## BT_0315 (Vitellogenin II), Bacteroides thetaiotaomicron [Q8AAZ7]

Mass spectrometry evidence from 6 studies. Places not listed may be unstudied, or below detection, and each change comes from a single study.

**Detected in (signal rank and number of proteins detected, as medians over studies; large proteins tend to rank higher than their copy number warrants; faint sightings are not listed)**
  cultured cells [no. 760 of 1900 (4 studies, 620 to 1200)]
  cultured cells (Bacteroides thetaiotaomicron with Agathobacter rectalis) [no. 1200 of 2000 (1 study)]

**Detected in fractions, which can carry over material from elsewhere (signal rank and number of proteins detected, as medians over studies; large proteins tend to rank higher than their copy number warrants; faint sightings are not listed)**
  cultured cells, outer membrane vesicles [no. 220 of 760 (1 study)]

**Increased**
  bamH deletion vs wild type — total membrane fraction of Bacteroides thetaiotaomicron VPI-5482 cultured anaerobically in rich medium — 2.2× (n=3)
  glucose-6-phosphate dehydrogenase (BT1221) deletion vs wild type — outer membrane vesicles from cultures of Bacteroides thetaiotaomicron VPI-5482 — 1.6× (n=5)